## Danio rerio dap Death-associated protein 1 homolog

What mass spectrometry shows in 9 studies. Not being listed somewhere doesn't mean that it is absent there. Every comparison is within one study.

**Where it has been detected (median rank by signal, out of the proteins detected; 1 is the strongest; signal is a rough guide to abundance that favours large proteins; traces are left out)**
• retina	#100 of 1300 (1 study)
• brain	#230 of 800 (1 study)
• liver	#1000 of 5200 (1 study)
• larval trunk	#1100 of 5700 (1 study)
• endothelial cells	#650 of 2000 (1 study)
• larva	#1700 of 6000 (1 study)
• eye	#1400 of 2700 (1 study)
• ventricle	#3100 of 5000 (1 study)
• atrium	#3600 of 5300 (1 study)

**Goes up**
• day 14 (stationary phase) vs day 8 (exponential phase) — zebrafish PAC2 embryonic cell line cultured cells — 1.6x (n=4)
• day 28 (late stationary phase) vs day 4 (early exponential phase) — zebrafish PAC2 embryonic cell line cultured cells — quantified only in day 28 (n=3)